Title: Toxoplasma gondii ankyrin repeat-containing protein (TGGT1_255510)

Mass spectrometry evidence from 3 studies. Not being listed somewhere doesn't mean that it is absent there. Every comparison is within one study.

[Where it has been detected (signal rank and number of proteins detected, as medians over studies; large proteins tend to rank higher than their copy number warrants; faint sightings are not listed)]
• tachyzoites  rank 1300 of 4800 (2 studies, 840 to 1800)

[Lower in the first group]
• iron depletion (deferoxamine) vs control [Toxoplasma gondii GT1 tachyzoites purified from infected human foreskin fibroblast cultures]: 4.2x (n=3)
• 1% oxygen vs 21% oxygen, in parasites with wild-type TgPRO [Toxoplasma gondii tachyzoites (RH dKU80 background) complemented with TgPRO, grown in human fibroblasts and isolated]: 1.7x (n=3)
• 1% oxygen vs 21% oxygen, in parasites with RNA-binding-deficient TgPRO mutant [Toxoplasma gondii tachyzoites (RH dKU80 background) complemented with TgPRO, grown in human fibroblasts and isolated]: 1.7x (n=3)